== Mus musculus Akap17a A-kinase anchor protein 17A ==

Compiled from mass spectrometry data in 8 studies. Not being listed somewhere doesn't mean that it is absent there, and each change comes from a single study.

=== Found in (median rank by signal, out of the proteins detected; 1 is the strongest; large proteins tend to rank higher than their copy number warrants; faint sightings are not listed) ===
* pancreas  #2600 of 7900 (1 study)
* thymus  #3400 of 8000 (1 study)
* embryonic fibroblasts  #4200 of 7900 (2 studies, 3400 to 5000)
* hippocampal neurons  #4600 of 8000 (1 study)
* primary neurons  #5000 of 9200 (1 study)
* kidney tubules  #4500 of 6600 (1 study)

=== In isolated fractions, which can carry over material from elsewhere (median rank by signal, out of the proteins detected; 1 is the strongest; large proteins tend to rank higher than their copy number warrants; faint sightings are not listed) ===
* embryonic stem cells, chromatin  #1400 of 7900 (1 study)